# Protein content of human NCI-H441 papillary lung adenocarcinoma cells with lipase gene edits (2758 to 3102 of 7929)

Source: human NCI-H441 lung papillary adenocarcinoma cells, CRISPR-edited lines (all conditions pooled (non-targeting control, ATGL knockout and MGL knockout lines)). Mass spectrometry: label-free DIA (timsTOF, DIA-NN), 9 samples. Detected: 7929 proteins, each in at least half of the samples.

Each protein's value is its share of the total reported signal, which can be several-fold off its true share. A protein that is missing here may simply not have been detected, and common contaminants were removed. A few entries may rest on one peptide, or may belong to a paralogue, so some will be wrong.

rank	symbol	description	share (ppm)	seen_in
2758	SKIC8	Superkiller complex protein 8	53	9/9
2759	TMC5	Transmembrane channel-like protein 5	53	9/9
2760	WRNIP1	ATPase WRNIP1	53	9/9
2761	MRGBP	MRG/MORF4L-binding protein	53	9/9
2762	ERCC6L	DNA excision repair protein ERCC-6-like	53	9/9
2763	CERS6	Ceramide synthase 6	53	9/9
2764	ACTR1A	Alpha-centractin	53	9/9
2765	JMJD6	Bifunctional arginine demethylase and lysyl-hydroxylase JMJD6	53	9/9
2766	SCAMP4	Secretory carrier-associated membrane protein 4	53	9/9
2767	GPT2	Alanine aminotransferase 2	53	9/9
2768	PRPSAP1	Phosphoribosyl pyrophosphate synthase-associated protein 1	53	9/9
2769	NOP10	H/ACA ribonucleoprotein complex subunit 3	53	9/9
2770	BRD2	Bromodomain-containing protein 2	53	9/9
2771	NRF1	Nuclear respiratory factor 1	53	9/9
2772	KNSTRN	Small kinetochore-associated protein	52	9/9
2773	TERF2	Telomeric repeat-binding factor 2	52	9/9
2774	USP15	Ubiquitin carboxyl-terminal hydrolase 15	52	9/9
2775	TRIM26	Tripartite motif-containing protein 26	52	9/9
2776	IL18	Interleukin-18	52	9/9
2777	ICMT	Protein-S-isoprenylcysteine O-methyltransferase	52	9/9
2778	BORCS5	BLOC-1-related complex subunit 5	52	9/9
2779	PDE12	2',5'-phosphodiesterase 12	52	9/9
2780	CISD1	CDGSH iron-sulfur domain-containing protein 1	52	9/9
2781	RUNX1	Runt-related transcription factor 1	52	9/9
2782	FRG1	Protein FRG1	52	9/9
2783	HSPA13	Heat shock 70 kDa protein 13	52	9/9
2784	PELO	Protein pelota homolog	52	9/9
2785	ESRP2	Epithelial splicing regulatory protein 2	52	9/9
2786	SNX27	Sorting nexin-27	52	9/9
2787	PGM3	Phosphoacetylglucosamine mutase	52	9/9
2788	NOSIP	Nitric oxide synthase-interacting protein	52	9/9
2789	NDUFB7	NADH dehydrogenase [ubiquinone] 1 beta subcomplex subunit 7	52	9/9
2790	PDZD11	PDZ domain-containing protein 11	52	9/9
2791	GOLM2	Protein GOLM2	52	9/9
2792	PARN	Poly(A)-specific ribonuclease PARN	52	9/9
2793	TRIM47	E3 ubiquitin-protein ligase TRIM47	52	9/9
2794	GOLGA2	Golgin subfamily A member 2	52	9/9
2795	ACSF2	Medium-chain acyl-CoA ligase ACSF2, mitochondrial	52	9/9
2796	ENDOG	Endonuclease G, mitochondrial	52	9/9
2797	ANLN	Anillin	52	9/9
2798	RACGAP1	Rac GTPase-activating protein 1	52	9/9
2799	SPC24	Kinetochore protein Spc24	52	9/9
2800	MAP2K3	Dual specificity mitogen-activated protein kinase kinase 3	52	9/9
2801	THOC1	THO complex subunit 1	52	9/9
2802	GSK3B	Glycogen synthase kinase-3 beta	52	9/9
2803	EPB41	Protein 4.1	52	9/9
2804	RIC8A	Chaperone Ric-8A	52	9/9
2805	PALLD	Palladin	52	9/9
2806	SLK	STE20-like serine/threonine-protein kinase	52	9/9
2807	TM9SF1	Transmembrane 9 superfamily member 1	52	9/9
2808	SDSL	Serine dehydratase-like	52	9/9
2809	ACSL1	Long-chain-fatty-acid--CoA ligase 1	52	9/9
2810	PDK3	[Pyruvate dehydrogenase (acetyl-transferring)] kinase isozyme 3, mitochondrial	52	9/9
2811	CLPTM1L	Lipid scramblase CLPTM1L	51	9/9
2812	CIB1	Calcium and integrin-binding protein 1	51	9/9
2813	SEL1L	Protein sel-1 homolog 1	51	9/9
2814	NRAS	GTPase NRas	51	9/9
2815	ZNHIT2	Zinc finger HIT domain-containing protein 2	51	9/9
2816	ECHDC1	Ethylmalonyl-CoA decarboxylase	51	9/9
2817	HMMR	Hyaluronan mediated motility receptor	51	9/9
2818	TTC38	Tetratricopeptide repeat protein 38	51	9/9
2819	ANKHD1	Ankyrin repeat and KH domain-containing protein 1	51	9/9
2820	SUCLA2	Succinate--CoA ligase [ADP-forming] subunit beta, mitochondrial	51	9/9
2821	HSF1	Heat shock factor protein 1	51	9/9
2822	CPSF2	Cleavage and polyadenylation specificity factor subunit 2	51	9/9
2823	RIDA	2-iminobutanoate/2-iminopropanoate deaminase	51	9/9
2824	C17orf75	Protein Njmu-R1	51	9/9
2825	TBC1D4	TBC1 domain family member 4	51	9/9
2826	UPF2	Regulator of nonsense transcripts 2	51	9/9
2827	CLPB	Mitochondrial disaggregase	51	9/9
2828	APOE	Apolipoprotein E	51	9/9
2829	PLBD2	Putative phospholipase B-like 2	51	9/9
2830	PON3	Serum paraoxonase/lactonase 3	51	9/9
2831	RNF181	E3 ubiquitin-protein ligase RNF181	51	9/9
2832	ZDHHC13	Palmitoyltransferase ZDHHC13	51	9/9
2833	BIN1	Myc box-dependent-interacting protein 1	51	9/9
2834	CREB1	Cyclic AMP-responsive element-binding protein 1	51	9/9
2835	WDR74	WD repeat-containing protein 74	51	9/9
2836	SNAP29	Synaptosomal-associated protein 29	51	9/9
2837	MRPS31	Small ribosomal subunit protein mS31	50	9/9
2838	PRKAG1	5'-AMP-activated protein kinase subunit gamma-1	50	9/9
2839	DCXR	L-xylulose reductase	50	9/9
2840	LUZP1	Leucine zipper protein 1	50	9/9
2841	RHOG	Rho-related GTP-binding protein RhoG	50	9/9
2842	DIAPH2	Protein diaphanous homolog 2	50	9/9
2843	NECAP1	Adaptin ear-binding coat-associated protein 1	50	9/9
2844	TXLNA	Alpha-taxilin	50	9/9
2845	ODR4	Protein odr-4 homolog	50	9/9
2846	MRM1	rRNA methyltransferase 1, mitochondrial	50	9/9
2847	PPP2R1B	Serine/threonine-protein phosphatase 2A 65 kDa regulatory subunit A beta isoform	50	9/9
2848	ERG28	Ergosterol biosynthetic protein 28 homolog	50	9/9
2849	TRIO	Triple functional domain protein	50	9/9
2850	LCLAT1	Lysocardiolipin acyltransferase 1	50	9/9
2851	SUN1	SUN domain-containing protein 1	50	9/9
2852	GABPA	GA-binding protein alpha chain	50	9/9
2853	GOLGB1	Golgin subfamily B member 1	50	9/9
2854	CYP51A1	Lanosterol 14-alpha demethylase	50	9/9
2855	AIDA	Axin interactor, dorsalization-associated protein	50	9/9
2856	LSS	Lanosterol synthase	50	9/9
2857	SIN3A	Paired amphipathic helix protein Sin3a	50	9/9
2858	NAGK	N-acetyl-D-glucosamine kinase	50	9/9
2859	LRRC57	Leucine-rich repeat-containing protein 57	50	9/9
2860	SWAP70	Switch-associated protein 70	50	9/9
2861	RHOT2	Mitochondrial Rho GTPase 2	50	9/9
2862	RABEP2	Rab GTPase-binding effector protein 2	50	9/9
2863	SNAPIN	SNARE-associated protein Snapin	50	9/9
2864	QTRT2	Queuine tRNA-ribosyltransferase accessory subunit 2	50	9/9
2865	ATP1A3	Sodium/potassium-transporting ATPase subunit alpha-3	50	9/9
2866	TMED4	Transmembrane emp24 domain-containing protein 4	50	9/9
2867	GINS4	DNA replication complex GINS protein SLD5	50	9/9
2868	PRIM2	DNA primase large subunit	49	9/9
2869	LLGL2	LLGL scribble cell polarity complex component 2	49	9/9
2870	VPS45	Vacuolar protein sorting-associated protein 45	49	9/9
2871	RHOT1	Mitochondrial Rho GTPase 1	49	9/9
2872	CDC42EP1	Cdc42 effector protein 1	49	9/9
2873	RP2	Protein XRP2	49	9/9
2874	SYNJ2BP	Synaptojanin-2-binding protein	49	9/9
2875	PML	Protein PML	49	9/9
2876	SRR	Serine racemase	49	9/9
2877	ALDH4A1	Delta-1-pyrroline-5-carboxylate dehydrogenase, mitochondrial	49	9/9
2878	TOM1L2	TOM1-like protein 2	49	9/9
2879	FERMT2	Fermitin family homolog 2	49	9/9
2880	POLR2H	DNA-directed RNA polymerases I, II, and III subunit RPABC3	49	9/9
2881	NEMF	Ribosome quality control complex subunit NEMF	49	9/9
2882	RDH13	Retinol dehydrogenase 13	49	9/9
2883	HDHD5	Haloacid dehalogenase-like hydrolase domain-containing 5	49	9/9
2884	PRPF31	U4/U6 small nuclear ribonucleoprotein Prp31	49	9/9
2885	STAMBP	STAM-binding protein	49	9/9
2886	BCKDHB	2-oxoisovalerate dehydrogenase subunit beta, mitochondrial	49	9/9
2887	DCTN3	Dynactin subunit 3	49	9/9
2888	PSME4	Proteasome activator complex subunit 4	49	9/9
2889	TAF9	Transcription initiation factor TFIID subunit 9	49	9/9
2890	RFC3	Replication factor C subunit 3	49	9/9
2891	MFAP1	Microfibrillar-associated protein 1	49	9/9
2892	TCAF1	TRPM8 channel-associated factor 1	49	9/9
2893	PPIE	Peptidyl-prolyl cis-trans isomerase E	49	9/9
2894	CHD1	Chromodomain-helicase-DNA-binding protein 1	49	9/9
2895	ASMTL	Probable bifunctional dTTP/UTP pyrophosphatase/methyltransferase protein	49	9/9
2896	UBE2Q1	Ubiquitin-conjugating enzyme E2 Q1	49	9/9
2897	PCBD2	Pterin-4-alpha-carbinolamine dehydratase 2	49	9/9
2898	SARS2	Serine--tRNA ligase, mitochondrial	49	9/9
2899	ELF3	ETS-related transcription factor Elf-3	49	9/9
2900	PIK3R4	Phosphoinositide 3-kinase regulatory subunit 4	49	9/9
2901	MRPS17	Small ribosomal subunit protein uS17m	49	9/9
2902	PNPT1	Polyribonucleotide nucleotidyltransferase 1, mitochondrial	49	9/9
2903	PRKRA	Interferon-inducible double-stranded RNA-dependent protein kinase activator A	49	9/9
2904	CHMP4C	Charged multivesicular body protein 4c	49	9/9
2905	USP24	Ubiquitin carboxyl-terminal hydrolase 24	49	9/9
2906	LZTFL1	Leucine zipper transcription factor-like protein 1	48	9/9
2907	GATD3	Glutamine amidotransferase-like class 1 domain-containing protein 3, mitochondrial	48	9/9
2908	GEMIN5	Gem-associated protein 5	48	9/9
2909	VPS13C	Intermembrane lipid transfer protein VPS13C	48	9/9
2910	MIEN1	Migration and invasion enhancer 1	48	9/9
2911	VCPIP1	Deubiquitinating protein VCPIP1	48	9/9
2912	IDI1	Isopentenyl-diphosphate Delta-isomerase 1	48	9/9
2913	COG3	Conserved oligomeric Golgi complex subunit 3	48	9/9
2914	SMIM20	Small integral membrane protein 20	48	9/9
2915	MAK16	Protein MAK16 homolog	48	9/9
2916	SNX9	Sorting nexin-9	48	9/9
2917	CORO7	Coronin-7	48	9/9
2918	TOMM5	Mitochondrial import receptor subunit TOM5 homolog	48	9/9
2919	FRK	Tyrosine-protein kinase FRK	48	9/9
2920	NOL7	U3 small nucleolar RNA-associated protein NOL7	48	9/9
2921	EXOSC8	Exosome complex component RRP43	48	9/9
2922	HMGCS1	Hydroxymethylglutaryl-CoA synthase, cytoplasmic	48	9/9
2923	EIF1AX	Eukaryotic translation initiation factor 1A, X-chromosomal	48	9/9
2924	PPP2R5C	Serine/threonine-protein phosphatase 2A 56 kDa regulatory subunit gamma isoform	48	9/9
2925	PICALM	Phosphatidylinositol-binding clathrin assembly protein	48	9/9
2926	NEMP1	Nuclear envelope integral membrane protein 1	48	9/9
2927	VPS28	Vacuolar protein sorting-associated protein 28 homolog	48	9/9
2928	MED25	Mediator of RNA polymerase II transcription subunit 25	48	9/9
2929	ZNF622	Cytoplasmic 60S subunit biogenesis factor ZNF622	48	9/9
2930	ATAD3B	ATPase family AAA domain-containing protein 3B	48	9/9
2931	LEMD3	Inner nuclear membrane protein Man1	48	9/9
2932	QDPR	Dihydropteridine reductase	48	9/9
2933	CIAO2B	Cytosolic iron-sulfur assembly component 2B	48	9/9
2934	CKS1B	Cyclin-dependent kinases regulatory subunit 1	48	9/9
2935	EXOC6	Exocyst complex component 6	48	9/9
2936	LRG1	Leucine-rich alpha-2-glycoprotein	48	9/9
2937	CNP	2',3'-cyclic-nucleotide 3'-phosphodiesterase	48	9/9
2938	RTF1	RNA polymerase-associated protein RTF1 homolog	48	9/9
2939	MUC4	Mucin-4	48	9/9
2940	JAK1	Tyrosine-protein kinase JAK1	48	9/9
2941	GSKIP	GSK3B-interacting protein	48	9/9
2942	KIF11	Kinesin-like protein KIF11	48	9/9
2943	CCDC22	Coiled-coil domain-containing protein 22	47	9/9
2944	PRKCI	Protein kinase C iota type	47	9/9
2945	AGO2	Protein argonaute-2	47	9/9
2946	AGL	Glycogen debranching enzyme	47	9/9
2947	NDUFAF3	NADH dehydrogenase [ubiquinone] 1 alpha subcomplex assembly factor 3	47	9/9
2948	PTRHD1	Putative peptidyl-tRNA hydrolase PTRHD1	47	9/9
2949	UBL5	Ubiquitin-like protein 5	47	9/9
2950	RSF1	Remodeling and spacing factor 1	47	9/9
2951	ABHD16A	Phosphatidylserine lipase ABHD16A	47	9/9
2952	HSDL2	Hydroxysteroid dehydrogenase-like protein 2	47	9/9
2953	CHMP7	Charged multivesicular body protein 7	47	9/9
2954	MRPL46	Large ribosomal subunit protein mL46	47	9/9
2955	UBE2R2	Ubiquitin-conjugating enzyme E2 R2	47	9/9
2956	RRAGC	Ras-related GTP-binding protein C	47	9/9
2957	MARK2	Serine/threonine-protein kinase MARK2	47	9/9
2958	ZNF598	E3 ubiquitin-protein ligase ZNF598	47	9/9
2959	BMS1	Ribosome biogenesis protein BMS1 homolog	47	9/9
2960	DENND4C	DENN domain-containing protein 4C	47	9/9
2961	H6PD	GDH/6PGL endoplasmic bifunctional protein	47	9/9
2962	RSRC2	Arginine/serine-rich coiled-coil protein 2	47	9/9
2963	AHCTF1	Protein ELYS	47	9/9
2964	GALNT6	Polypeptide N-acetylgalactosaminyltransferase 6	47	9/9
2965	HOPX	Homeodomain-only protein	47	9/9
2966	MOCS2	Molybdopterin synthase sulfur carrier subunit	47	9/9
2967	STK17B	Serine/threonine-protein kinase 17B	47	9/9
2968	CPT1A	Carnitine O-palmitoyltransferase 1, liver isoform	47	9/9
2969	CD40	Tumor necrosis factor receptor superfamily member 5	47	9/9
2970	ERMP1	Endoplasmic reticulum metallopeptidase 1	47	9/9
2971	PAK1IP1	p21-activated protein kinase-interacting protein 1	47	9/9
2972	PDK1	[Pyruvate dehydrogenase (acetyl-transferring)] kinase isozyme 1, mitochondrial	47	9/9
2973	TJP3	Tight junction protein ZO-3	47	9/9
2974	AGFG1	Arf-GAP domain and FG repeat-containing protein 1	47	9/9
2975	PHF8	Histone lysine demethylase PHF8	47	9/9
2976	KMT2C	Histone-lysine N-methyltransferase 2C	47	9/9
2977	CTSZ	Cathepsin Z	47	9/9
2978	EIF2B4	Translation initiation factor eIF2B subunit delta	47	9/9
2979	PPP2R5A	Serine/threonine-protein phosphatase 2A 56 kDa regulatory subunit alpha isoform	47	9/9
2980	CEACAM5	Cell adhesion molecule CEACAM5	47	9/9
2981	BACC1	BPTF-associated chromatin complex component 1	47	9/9
2982	YRDC	Threonylcarbamoyl-AMP synthase	47	9/9
2983	TRMT2A	tRNA (uracil-5-)-methyltransferase homolog A	47	9/9
2984	FAM114A2	Protein FAM114A2	47	9/9
2985	PDLIM2	PDZ and LIM domain protein 2	47	9/9
2986	EXOC7	Exocyst complex component 7	47	9/9
2987	DDX10	Probable ATP-dependent RNA helicase DDX10	47	9/9
2988	GM2A	Ganglioside GM2 activator	47	9/9
2989	PIGU	GPI-anchor transamidase component PIGU	46	9/9
2990	EXOSC1	Exosome complex component CSL4	46	9/9
2991	COX6A1	Cytochrome c oxidase subunit 6A1, mitochondrial	46	9/9
2992	IMP4	U3 small nucleolar ribonucleoprotein protein IMP4	46	9/9
2993	FECH	Ferrochelatase, mitochondrial	46	9/9
2994	RBX1	E3 ubiquitin-protein ligase RBX1	46	9/9
2995	SULT2B1	Sulfotransferase 2B1	46	9/9
2996	SMCHD1	Structural maintenance of chromosomes flexible hinge domain-containing protein 1	46	9/9
2997	COX7A2L	Cytochrome c oxidase subunit 7A2-like, mitochondrial	46	9/9
2998	MRPL27	Large ribosomal subunit protein bL27m	46	9/9
2999	NSUN4	5-cytosine rRNA methyltransferase NSUN4	46	9/9
3000	EMC2	ER membrane protein complex subunit 2	46	9/9
3001	RPS6KB1	Ribosomal protein S6 kinase beta-1	46	9/9
3002	NECAP2	Adaptin ear-binding coat-associated protein 2	46	9/9
3003	DPY30	Protein dpy-30 homolog	46	9/9
3004	IMP3	U3 small nucleolar ribonucleoprotein protein IMP3	46	9/9
3005	MED24	Mediator of RNA polymerase II transcription subunit 24	46	9/9
3006	HOOK3	Protein Hook homolog 3	46	9/9
3007	SYNRG	Synergin gamma	46	9/9
3008	GPKOW	G-patch domain and KOW motifs-containing protein	46	9/9
3009	FAM91A1	Protein FAM91A1	46	9/9
3010	ACADSB	Short/branched chain specific acyl-CoA dehydrogenase, mitochondrial	46	9/9
3011	VMP1	Vacuole membrane protein 1	46	9/9
3012	HPGD	15-hydroxyprostaglandin dehydrogenase [NAD(+)]	46	9/9
3013	ANK3	Ankyrin-3	46	9/9
3014	AMFR	E3 ubiquitin-protein ligase AMFR	46	9/9
3015	CHMP1A	Charged multivesicular body protein 1a	46	9/9
3016	PDHX	Pyruvate dehydrogenase protein X component, mitochondrial	46	9/9
3017	APIP	Methylthioribulose-1-phosphate dehydratase	46	9/9
3018	MAP1S	Microtubule-associated protein 1S	46	9/9
3019	CGGBP1	CGG triplet repeat-binding protein 1	46	9/9
3020	AGPAT1	1-acyl-sn-glycerol-3-phosphate acyltransferase alpha	46	9/9
3021	CLASP2	CLIP-associating protein 2	46	9/9
3022	DDX60	Probable ATP-dependent RNA helicase DDX60	46	9/9
3023	CLASP1	CLIP-associating protein 1	46	9/9
3024	GTF2B	Transcription initiation factor IIB	46	9/9
3025	GTPBP10	GTP-binding protein 10	46	9/9
3026	GID8	Glucose-induced degradation protein 8 homolog	45	9/9
3027	HMGN1	Non-histone chromosomal protein HMG-14	45	9/9
3028	SLC39A11	Zinc transporter ZIP11	45	9/9
3029	PAK4	Serine/threonine-protein kinase PAK 4	45	9/9
3030	GNL2	Nucleolar GTP-binding protein 2	45	9/9
3031	PRAF2	PRA1 family protein 2	45	9/9
3032	TMEM179B	Transmembrane protein 179B	45	9/9
3033	GALK2	N-acetylgalactosamine kinase	45	9/9
3034	MYO1D	Unconventional myosin-Id	45	9/9
3035	MRPS18B	Small ribosomal subunit protein mS40	45	9/9
3036	RABL3	Rab-like protein 3	45	9/9
3037	PLRG1	Pleiotropic regulator 1	45	9/9
3038	SHC1	SHC-transforming protein 1	45	9/9
3039	CLP1	Polyribonucleotide 5'-hydroxyl-kinase Clp1	45	9/9
3040	FNTB	Protein farnesyltransferase subunit beta	45	9/9
3041	SEH1L	Nucleoporin SEH1	45	9/9
3042	ITFG1	T-cell immunomodulatory protein	45	9/9
3043	PAXBP1	PAX3- and PAX7-binding protein 1	45	9/9
3044	TPP1	Tripeptidyl-peptidase 1	45	9/9
3045	GPX8	Probable glutathione peroxidase 8	45	9/9
3046	LCMT1	Leucine carboxyl methyltransferase 1	45	9/9
3047	TRIP12	E3 ubiquitin-protein ligase TRIP12	45	9/9
3048	SUPV3L1	ATP-dependent RNA helicase SUPV3L1, mitochondrial	45	9/9
3049	MFSD10	Major facilitator superfamily domain-containing protein 10	45	9/9
3050	ASPSCR1	Tether containing UBX domain for GLUT4	45	9/9
3051	BAZ1B	Tyrosine-protein kinase BAZ1B	45	9/9
3052	NXF1	Nuclear RNA export factor 1	45	9/9
3053	NUP37	Nucleoporin Nup37	45	9/9
3054	TMEM201	Transmembrane protein 201	45	9/9
3055	EXOSC2	Exosome complex component RRP4	45	9/9
3056	DDX39A	ATP-dependent RNA helicase DDX39A	45	9/9
3057	TRA2A	Transformer-2 protein homolog alpha	45	9/9
3058	HTRA2	Serine protease HTRA2, mitochondrial	45	9/9
3059	NUDT16	U8 snoRNA-decapping enzyme	45	9/9
3060	SPTLC2	Serine palmitoyltransferase 2	45	9/9
3061	ME3	NADP-dependent malic enzyme, mitochondrial	45	9/9
3062	IGF2R	Cation-independent mannose-6-phosphate receptor	45	9/9
3063	DGKB	Diacylglycerol kinase beta	45	7/9
3064	MIEF1	Mitochondrial ribosome and complex I assembly factor AltMIEF1	45	9/9
3065	ADH7	All-trans-retinol dehydrogenase [NAD(+)] ADH7	45	7/9
3066	DCUN1D1	DCN1-like protein 1	45	9/9
3067	CDC123	Translation initiation factor eIF2 assembly protein	44	9/9
3068	GCLC	Glutamate--cysteine ligase catalytic subunit	44	9/9
3069	TOR4A	Torsin-4A	44	9/9
3070	UHRF1	E3 ubiquitin-protein ligase UHRF1	44	9/9
3071	RDH14	Retinol dehydrogenase 14	44	9/9
3072	TLE3	Transducin-like enhancer protein 3	44	9/9
3073	BCKDK	Branched-chain alpha-ketoacid dehydrogenase kinase	44	9/9
3074	EXOSC7	Exosome complex component RRP42	44	9/9
3075	CLPP	ATP-dependent Clp protease proteolytic subunit, mitochondrial	44	9/9
3076	RBM15	RNA-binding protein 15	44	9/9
3077	GGA2	ADP-ribosylation factor-binding protein GGA2	44	9/9
3078	DOHH	Deoxyhypusine hydroxylase	44	9/9
3079	CEP44	Centrosomal protein of 44 kDa	44	9/9
3080	LARP4	La-related protein 4	44	9/9
3081	OCRL	Inositol polyphosphate 5-phosphatase OCRL	44	9/9
3082	LPCAT4	Lysophospholipid acyltransferase LPCAT4	44	9/9
3083	CHMP4A	Charged multivesicular body protein 4a	44	9/9
3084	CIT	Citron Rho-interacting kinase	44	9/9
3085	EPN2	Epsin-2	44	9/9
3086	ARFRP1	ADP-ribosylation factor-related protein 1	44	9/9
3087	CDK11B	Cyclin-dependent kinase 11B	44	9/9
3088	TAF7	Transcription initiation factor TFIID subunit 7	44	9/9
3089	NMNAT1	Nicotinamide/nicotinic acid mononucleotide adenylyltransferase 1	44	9/9
3090	ISCU	Iron-sulfur cluster assembly enzyme ISCU	44	9/9
3091	KIFC1	Kinesin-like protein KIFC1	44	9/9
3092	NUP62	Nuclear pore glycoprotein p62	44	9/9
3093	DNAJC11	DnaJ homolog subfamily C member 11	44	9/9
3094	SEC62	Translocation protein SEC62	44	9/9
3095	FCHO2	F-BAR domain only protein 2	44	9/9
3096	MOCOS	Molybdenum cofactor sulfurase	44	9/9
3097	BLM	RecQ-like DNA helicase BLM	44	9/9
3098	DIP2B	Disco-interacting protein 2 homolog B	44	9/9
3099	SMURF2	E3 ubiquitin-protein ligase SMURF2	44	9/9
3100	HMOX1	Heme oxygenase 1	44	9/9
3101	NXN	Nucleoredoxin	44	9/9
3102	GATAD2A	Transcriptional repressor p66-alpha	44	9/9